C50F4.16 – Uridine diphosphate glucose pyrophosphatase NUDT14 in Caenorhabditis elegans [Q95ZW9]

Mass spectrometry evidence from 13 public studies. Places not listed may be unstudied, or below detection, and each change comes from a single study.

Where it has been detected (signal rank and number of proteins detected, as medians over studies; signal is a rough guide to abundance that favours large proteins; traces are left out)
  whole body; rank 2100 of 5100 (3 studies, 2100 to 3000)
  dauer larva; rank 1700 of 3100 (1 study)
  whole organism; rank 2200 of 4800 (4 studies, 1800 to 2800)
  whole animal; rank 2700 of 5000 (3 studies, 1500 to 2800)

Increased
  single whole adult Caenorhabditis elegans worms | adult day 10 vs adult day 5 | 1.6x (n=10)

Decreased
  insoluble fraction of lysate from non-synchronized hsp-17 deletion Caenorhabditis elegans heated at 37 °C | added Hsp16.2 vs no added chaperone | 3.2x (n=4)

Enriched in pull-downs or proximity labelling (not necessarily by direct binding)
  antiserum co-immunoprecipitations from lysate of mixed-stage Caenorhabditis elegans worms | Sip1 pull-down vs pre-immune serum control, at 37 °C | 3.7x (n=3)